CEP78 (Centrosomal protein of 78 kDa), Homo sapiens [Q5JTW2]

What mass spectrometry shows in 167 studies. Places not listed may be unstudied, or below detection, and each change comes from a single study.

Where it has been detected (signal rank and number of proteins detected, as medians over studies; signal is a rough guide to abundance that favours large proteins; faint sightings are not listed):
- NT2-D1 cells	no. 990 of 4800 (1 study)
- blastocyst	no. 1700 of 5800 (1 study)
- SEM cells	no. 2200 of 8100 (1 study)
- HaCaT cells (Homo sapiens with Human alphaherpesvirus 1)	no. 2200 of 5800 (1 study)
- bronchial epithelial cells	no. 1900 of 3700 (1 study)
- SK-MEL-2 cells	no. 2600 of 6600 (1 study)
- DLD-1 cells	no. 3100 of 8900 (3 studies, 3000 to 5200)
- cancer cell lines	no. 2900 of 7300 (1 study)
- brain organoids (Homo sapiens with Oropouche virus)	no. 2600 of 5200 (1 study)
- D283 Med cells	no. 3700 of 9600 (1 study)
- iPSC-derived midbrain progenitor cells	no. 3100 of 6700 (1 study)
- LS1034 cells	no. 3700 of 7900 (1 study)
- stem cell-derived cerebral organoids	no. 3200 of 5600 (1 study)
- PANC-1 cells	no. 3800 of 7800 (1 study)
- HaCaT cells	no. 4000 of 8400 (3 studies, 2100 to 6000)
- mesenchymal stem cells	no. 3500 of 6300 (1 study)
- glioma stem cells	no. 3800 of 7000 (1 study)
- low-grade serous ovarian carcinoma cell lines	no. 3400 of 5500 (1 study)
- SKOV3-IP1 cells	no. 3600 of 6300 (1 study)
- MAST109 cells	no. 4300 of 8700 (1 study)
- Ishikawa cells	no. 3800 of 6800 (1 study)
- glioblastoma cells	no. 3900 of 7200 (1 study)
- foreskin fibroblasts	no. 4400 of 9000 (1 study)
- A549-hACE2 cells (Homo sapiens with Severe acute respiratory syndrome coronavirus 2)	no. 3800 of 6700 (1 study)
- Mast97 cells	no. 4500 of 8700 (1 study)
- HAP1 cells	no. 4100 of 7200 (8 studies, middle half 2700 to 4400)
- K562 cells	no. 4400 of 8100 (3 studies, 3700 to 5700)
- Huh7 cells (Homo sapiens with Severe acute respiratory syndrome coronavirus 2)	no. 4200 of 7600 (1 study)
- T-ALL cells	no. 4200 of 7500 (1 study)
- HT-29 cells	no. 4300 of 7500 (1 study)
- SW480 cells	no. 4100 of 6900 (5 studies, 3400 to 4700)
- HEK293T cells	no. 4300 of 7600 (11 studies, middle half 3700 to 4600)
- NCI-H660 cells	no. 4900 of 9500 (1 study)
- MEL202 R625G-DEG cells	no. 4400 of 7900 (1 study)
- MOLT-4 cells	no. 3700 of 5600 (2 studies, 3400 to 4100)
- A549-hACE2 cells	no. 4200 of 6700 (1 study)
- BT-20 cells	no. 4600 of 8100 (1 study)
- embryonic stem cells	no. 4800 of 9000 (3 studies, 4300 to 5100)
- HCT116 cells	no. 4800 of 9000 (3 studies, 2800 to 5400)
- A549 cells	no. 4000 of 6200 (3 studies, 2200 to 4300)
- SaOS-2 cells	no. 4300 of 7000 (1 study)
- SH-SY5Y cells	no. 4800 of 8700 (5 studies, 4300 to 6100)
- KCNR cells	no. 4800 of 8700 (1 study)
- neural progenitor cells	no. 4500 of 7500 (2 studies, 4400 to 4600)
- 293T cells (Homo sapiens with Severe acute respiratory syndrome coronavirus 2)	no. 4500 of 7600 (1 study)
- 293T cells	no. 4500 of 7600 (1 study)
- KBM-7 cells	no. 4500 of 7500 (1 study)
- GP2d cells	no. 4100 of 6200 (1 study)
- A-498 cells	no. 4500 of 7400 (1 study)
- SK-MEL-28 cells	no. 5500 of 11000 (1 study)
- NALM-6 cells	no. 4800 of 8100 (1 study)
- SUM159PT cells	no. 4300 of 6400 (1 study)
- RC-K8 cells	no. 4700 of 7800 (1 study)
- Huh7 cells	no. 4800 of 8200 (5 studies, 3500 to 5600)
- U2OS cells	no. 4600 of 7500 (6 studies, 3400 to 6800)
- NCI-H1568 cells	no. 4500 of 7200 (1 study)
- melanoma	no. 4600 of 7300 (1 study)
- MDA-MB-231 cells	no. 5200 of 9300 (3 studies, 4100 to 6500)
- MIA PaCa-2 cells	no. 4400 of 6500 (2 studies, 4100 to 4800)
- induced pluripotent stem cells	no. 4800 of 7900 (4 studies, 4600 to 5600)
- NCI-H1975 cells	no. 4900 of 7900 (1 study)
- MCF7 and T47D cells	no. 4700 of 7400 (1 study)
- MM.1S cells	no. 4800 of 7600 (2 studies, 4800 to 4900)
- HEK293 cells	no. 5000 of 8200 (8 studies, middle half 3700 to 5700)
- OCI-Ly1 cells	no. 5000 of 7900 (1 study)
- SK-MEL-147 cells	no. 5000 of 8000 (1 study)
- hTERT RPE-1 cells	no. 4700 of 7100 (1 study)
- OVCAR-8 cells	no. 4600 of 6600 (1 study)
- embryoid bodies	no. 4800 of 7200 (1 study)
- MCF7 cells	no. 4600 of 6600 (3 studies, 4100 to 4800)
- 1321N1 cells	no. 5900 of 11000 (1 study)
- LPS141 cells	no. 5200 of 8200 (1 study)
- lymphoma cell lines	no. 5400 of 9100 (1 study)
- iPSC-derived cardiomyocytes	no. 6100 of 11000 (1 study)
- MV4-11 cells	no. 5000 of 7400 (1 study)
- PSN1 cells	no. 5500 of 8900 (1 study)
- pancreatic neuroendocrine neoplasm	no. 4900 of 7000 (1 study)
- LS180 cells	no. 6100 of 11000 (1 study)
- MDA-MB-468 cells	no. 6100 of 11000 (1 study)
- Jurkat cells	no. 5200 of 7700 (5 studies, 3400 to 6400)
- gastric cancer cell lines	no. 5200 of 7500 (1 study)
- LNCaP cells	no. 5700 of 8800 (1 study)
- iPSC-derived neuronal cells	no. 5300 of 7600 (1 study)
- Flp-In T-REx 293 cells	no. 5500 of 8300 (1 study)
- iPSC-derived neural cells	no. 5500 of 8300 (1 study)
- SNU-C5 cells	no. 5600 of 8000 (1 study)
- trophectoderm-like cells	no. 5900 of 8600 (1 study)
- SNU-C5 cells (Homo sapiens with Escherichia coli)	no. 6100 of 9100 (1 study)
- HT-1080 cells	no. 6200 of 8900 (1 study)
- prostate cancer cells	no. 6600 of 9600 (1 study)

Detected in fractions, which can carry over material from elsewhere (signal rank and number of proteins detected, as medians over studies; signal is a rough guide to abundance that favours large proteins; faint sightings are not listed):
- KE-37 cells, centrosomes	no. 300 of 3000 (1 study)
- HEK293T cells, SEC61b-positive ER membrane vesicles	no. 390 of 1700 (1 study)
- HEK293T cells, microsomes	no. 900 of 5600 (1 study)
- HEK293 cells, polysome fractions 11-20	no. 590 of 2300 (1 study)
- HEK293 cells, polysome fractions 9-10	no. 820 of 2900 (1 study)

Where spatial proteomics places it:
- cytosol	NCI-H727 cells
- centrosome	HEK293 cells

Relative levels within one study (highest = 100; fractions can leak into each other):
- HCC1187 cells 100, LCC2 cells 78, MCF7 cells 65, HCC1937 cells 62, down to HCC1569 cells 45
- BT-20 cells 100, CAL-51 cells 86, MDA-MB-157 cells 61, SUM149PT cells 58, down to HCC1419 cells 43
- fractions of neural stem cells: cytosol 100, whole 95, nucleus 44
- fractions of HEK293T cells: microsomes 100, REEP5-positive ER membrane vesicles 77, whole 46
- fractions of HEK293T cells: SEC61b-positive ER membrane vesicles 100, microsomes 74, whole 25

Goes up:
- embryoid bodies vs iPSCs — embryoid bodies differentiated from human hi12 iPSCs vs human hi12 induced pluripotent stem cells — 1.3× (n=3)
- MG132 vs DMSO in complete medium — human HEK293T cells — 1.6× (n=4)
- day 1 vs day 0 of neuronal differentiation — H9 human embryonic stem cells differentiating into induced neurons by NGN2 induction — 2.9× (n=2)
- day 2 vs day 0 of neuronal differentiation — H9 human embryonic stem cells differentiating into induced neurons by NGN2 induction — 2× (n=2)
- day 4 vs day 0 of neuronal differentiation — H9 human embryonic stem cells differentiating into induced neurons by NGN2 induction — 1.6× (n=2)
- day 6 vs day 0 of neuronal differentiation — H9 human embryonic stem cells differentiating into induced neurons by NGN2 induction — 1.5× (n=2)
- iPSC 201B7 vs parental dermal fibroblasts — human induced pluripotent stem cells 201B7 vs human dermal fibroblasts HDF1388 in culture — quantified only in iPSC (n=3)
- large cell neuroendocrine carcinoma vs adenocarcinoma — early-stage non-small cell lung cancer tumours — 1.6× (n=10)
- day 3 vs day 0 of neuronal induction, 3D culture — human ReNcell neural stem cells differentiated into neurons — 1.7× (n=2)
- day 8 vs day 0 of neuronal induction, 3D culture — human ReNcell neural stem cells differentiated into neurons — 1.8× (n=2)
- day 18 vs day 0 of neuronal induction, 3D culture — human ReNcell neural stem cells differentiated into neurons — 1.5× (n=2)
- MZ1-resistant vs parental — human SUM159 breast cancer cells — 2.1× (n=4)
- temozolomide for 3 days vs untreated — human U251 glioblastoma cells under continuous temozolomide treatment — 1.6× (n=5)

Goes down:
- 6 Gy irradiation (48 h) vs untreated, in PBRM1 knockout cells — human 1BR3-hTERT immortalized fibroblasts — 3.6× (n=2)
- bleomycin (60 ug/mL, 72 h) vs DMSO control — human A549 lung adenocarcinoma cells — 1.7× (n=5)
- IFN-beta deltaS13 10x vs mock — human A549 lung epithelial cells carrying an ISG15-promoter Renilla reporter (AIR cells) — 1.5× (n=3)
- prototypic OROV BeAn infection vs mock — brain organoids derived from human induced pluripotent stem cells — 2× (n=3)
- tazemetostat vs DMSO, wild-type HIV-1 infection — human CD4+ T cells infected in vitro with wild-type HIV-1 — 1.9× (n=6)
- day 120 vs day 0 of differentiation — human cerebral organoids derived from stem cells — 1.5× (n=4)
- CB039 (24 h) vs DMSO — human HCT-116 colon cancer cells — 2× (n=4)
- CB093 (24 h) vs DMSO — human HCT-116 colon cancer cells — 1.7× (n=4)
- indisulam (24 h) vs DMSO — human HCT116 cells — 3.3× (n=6)
- BI03058451 (1 µM, 24 h) vs DMSO — human HEK293 cells — 1.4× (n=3)
- DMAC1 knockout vs wild type — human HEK293T cells — 1.9× (n=3)
- MVA infection (8 h) vs mock-infected — human HFFF-TERT telomerase-immortalised foreskin fibroblasts — 2.5× (n=2)
- MVA infection (12 h) vs mock-infected — human HFFF-TERT telomerase-immortalised foreskin fibroblasts — 3× (n=2)
- MVA infection (18 h) vs mock-infected — human HFFF-TERT telomerase-immortalised foreskin fibroblasts — 3.9× (n=2)
- MVA infection with cytosine arabinoside (18 h) vs mock-infected — human HFFF-TERT telomerase-immortalised foreskin fibroblasts — 2.6× (n=2)
- Torin2 (24 h) vs DMSO — human HMC3 microglial cells — 1.5× (n=3)
- PHD2 and GSTP1 double knockout vs control — human HT29 colorectal cancer cells — 1.9× (n=3)
- replicative senescent vs proliferative — NP-40-insoluble fraction of human IMR90 lung fibroblasts — 1.8× (n=4)
- replicative senescent vs proliferative, both ATP-supplemented — NP-40-insoluble fraction of human IMR90 lung fibroblasts — 1.6× (n=4)
- DMAG-17 (3 days) vs untreated — proliferative early-passage human IMR90 lung fibroblasts — 4.3× (n=3)
- serum starvation (0.01% FBS, 1 day) vs complete medium — proliferative early-passage human IMR90 lung fibroblasts — 2.6× (n=3)
- day 7 of neuronal induction vs undifferentiated iPSCs — human iPSC-derived cells carrying doxycycline-inducible NGN2, cultured feeder-free — 4× (n=3)
- day 14 of neuronal induction vs undifferentiated iPSCs — human iPSC-derived cells carrying doxycycline-inducible NGN2, cultured feeder-free — 2.6× (n=3)
- iPSC-derived endothelial cells (day 21) vs undifferentiated iPSCs — human iPSC-derived endothelial cells vs human induced pluripotent stem cells — quantified only in iPSC (n=3)
- day 17 of differentiation vs day 0 — human induced pluripotent stem cells differentiated into keratinocytes in culture — 3.4× (n=5)
- day 7 of neuronal differentiation vs undifferentiated iPSCs — human KOLF2.1J iPSCs differentiated into neurons in culture — 2.4× (n=5)
- day 10 of neuronal differentiation vs undifferentiated iPSCs — human KOLF2.1J iPSCs differentiated into neurons in culture — 2× (n=5)
- day 21 of neuronal differentiation vs undifferentiated iPSCs — human KOLF2.1J iPSCs differentiated into neurons in culture — 2.5× (n=5)
- day 28 of neuronal differentiation vs undifferentiated iPSCs — human KOLF2.1J iPSCs differentiated into neurons in culture — quantified only in day 0 (n=5)
- day 5 vs day 3 of doxycycline-induced NGN3 differentiation — human NGN3-inducible iPSC-derived neurons (NGN3m line) differentiated in culture — quantified only in Day 3 (n=3)
- day 13 of differentiation vs day 0 iPSCs — human Ff-I01 iPSCs differentiated into hepatocyte-like cells in 2D culture — 1.5× (n=3)
- day 17 of differentiation vs day 0 iPSCs — human Ff-I01 iPSCs differentiated into hepatocyte-like cells in 2D culture — 2.3× (n=2)
- day 21 of differentiation vs day 0 iPSCs — human Ff-I01 iPSCs differentiated into hepatocyte-like cells in 2D culture — 2.2× (n=3)
- pitavastatin (24 h) vs DMSO, in BRAF-inhibitor resistant cells — human K029A melanoma cells — 1.3× (n=3)
- chronic BRAF-inhibitor resistant vs parental, both DMSO-treated — human K029A melanoma cells — 1.3× (n=3)
- day 15 of differentiation vs day 0, wild type — human LUHMES cells differentiated towards neurons in culture — 2× (n=3)
- tamoxifen-resistant (TAMR) vs parental, both serum-starved and unstimulated — human MCF7 breast cancer cells — 3× (n=3)
- palbociclib (7 days) vs DMSO, in serum-containing medium — human MDA-MB-231 breast cancer cells — 2.5× (n=2)
- palbociclib (7 days) vs DMSO, serum-free medium for the last 24 h — human MDA-MB-231 breast cancer cells — 1.6× (n=3)
- FT709 (10 µM, 24 h) vs DMSO — human MDA-MB-231 breast cancer cells — 1.7× (n=4)
- WEHI-092 (10 µM, 24 h) vs DMSO — human MDA-MB-231 breast cancer cells — 1.6× (n=4)
- palbociclib (24 h) vs DMSO — human MM.1S multiple myeloma cells — 1.4× (n=2)
- YKL-06-102 (24 h) vs DMSO — human MM.1S multiple myeloma cells — 1.3× (n=2)
- E14 (1 µM, 18 h) vs DMSO — human MM.1S multiple myeloma cells — 2× (n=4)
- IFN-γ (48 h) vs no IFN-γ, both with negative control siRNA — human NCI-H1944 lung adenocarcinoma cells — 1.4× (n=3)
- IFN-γ (48 h) vs no IFN-γ, both with PTP4A1 siRNA — human NCI-H1944 lung adenocarcinoma cells — 1.4× (n=3)
- wheldone (1 µM, 24 h) vs DMSO — human OV231 ovarian cancer cells — 1.6× (n=3)
- wheldone (1 µM, 24 h) vs DMSO — human OV81.2 ovarian cancer cells — 1.8× (n=3)
- PRLX-93936 (500 nM, 10 h) vs DMSO — human PANC-1 pancreatic cancer cells — 1.7× (n=3)
- RMC-7977 (168 h) vs DMSO — human PANC-1 pancreatic cancer cells — 1.7× (n=3)
- compound T (48 h) vs DMSO — human PC3 cells — 2.3× (n=3)
- differentiation for 10 days vs undifferentiated, wild type — human SH-SY5Y neuroblastoma cells — 5.6× (n=3)
- acidic pH 6.4 vs pH 7.4, both in hypoxia — human SW1222 colorectal cancer cells — 2.8× (n=3)
- MVA infection (12 h) vs mock-infected (12 h) — PMA-differentiated human THP-1 macrophages — 1.5× (n=2)
- MVA infection with cytosine arabinoside (12 h) vs mock-infected (12 h) — PMA-differentiated human THP-1 macrophages — 1.5× (n=2)

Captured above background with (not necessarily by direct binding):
- ADAR1 p110 wild-type bait vs GFP control bait, no interferon — tagged-bait pull-downs from human Flp-In T-REx 293 cells — 13× (n=3)
- ADAR1 p150 wild-type bait vs GFP control bait, no interferon — tagged-bait pull-downs from human Flp-In T-REx 293 cells — 5.2× (n=2)
- PLPBP co-immunoprecipitation vs control IgG — co-immunoprecipitations from human HEK293 cells — quantified only in PLPBP IP (n=4)
- SH-SZT2 pull-down (starved) vs SH-GFP pull-down — anti-Strep pull-downs from human HEK293 Flp-In T-REx cells inducibly expressing SH-tagged bait — quantified only in SZT2 starved (n=6)
- GFP-NRBP1 pull-down vs wild-type cells (no GFP), both treated with 0.5 M sorbitol for 30 min — anti-GFP pull-downs from human HEK293 cells — 2.5× (n=5, technical repeats)
- Strep-tagged ubiquitin pull-down vs empty beads — Strep-Tactin pull-downs from human HEK293T whole cell extract — quantified only in Ub wild type (n=3)
- GFP-TRIB3 pull-down vs GFP alone — anti-GFP pull-downs from human HEK293T cells transiently expressing GFP-fusion proteins — quantified only in TRIB3 WT (n=3)
- GFP-TRIB3 N-terminal deletion pull-down vs GFP alone — anti-GFP pull-downs from human HEK293T cells transiently expressing GFP-fusion proteins — quantified only in TRIB3 dN (n=3)
- GFP-TRIB3 C-terminal deletion pull-down vs GFP alone — anti-GFP pull-downs from human HEK293T cells transiently expressing GFP-fusion proteins — quantified only in TRIB3 dC (n=3)
- EV RNA-tagged pull-down vs control, 5 h co-incubation — RNA-binding protein pull-downs from human Jurkat T cells co-incubated with EVs from RBE cells — quantified only in EV RNA 5 h (n=3)
- His6-Max pull-down vs His6-GFP control pull-down — His6-tagged bait pull-downs on m-IMAC columns from human MCF-7 cell lysate — 3.7× (n=3, technical repeats)
- GFP-PRICKLE1 pull-down vs GFP alone — anti-GFP pull-downs from human MDA-MB-231 breast cancer cells stably expressing GFP or GFP-PRICKLE1 — quantified only in GFP-PRICKLE1 (n=2)
- MX2-TurboID fusion vs TurboID released from MX2 (T2A control), both infected with HSV-1 — streptavidin pull-downs of biotinylated proteins from human U87-MG cells expressing doxycycline-induced MX2 constructs with TurboID — quantified only in MX2 HSV-1 (n=4)

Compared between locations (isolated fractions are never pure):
- microsomes vs cell lysate — human HEK293T cells expressing cleavable epitope-tagged REEP5 — 2× higher (n=3)
- microsomes vs cell lysate — human HEK293T cells expressing cleavable epitope-tagged SEC61b — 2.9× higher (n=3)
- nucleus vs whole cell input — human neural stem cells — 1.9× lower (n=4)
- nucleus vs cytosol — human neural stem cells — 2.2× lower (n=4)

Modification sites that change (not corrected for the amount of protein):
- K468 acetylation (Q5JTW2): HDAC3 knockout with catalytically inactive HDAC3 vs wild type — human HAP1 cells — 1.5× lower (n=3)
- S325 phosphorylation (Q5JTW2): LB-100 (4 µM, 12 h) vs untreated — human SW-480 colorectal adenocarcinoma cells — 1.9× lower (n=4)
- S654 phosphorylation (Q5JTW2): 10% serum (10 min) vs untreated — human HaCaT cells — 2.9× lower (n=4)
- S656 phosphorylation (Q5JTW2): 10% serum (10 min) vs untreated — human HaCaT cells — 4.7× lower (n=4)
- S676 phosphorylation (Q5JTW2): 30 min anti-IgM stimulation vs unstimulated, both with DMSO solvent — human BL-2 Burkitt lymphoma cells — 1.4× higher (n=2)
- T622 phosphorylation (Q5JTW2): 10% serum (10 min) vs untreated — human cardiac myocytes (HCM) in culture — 9.3× lower (n=4)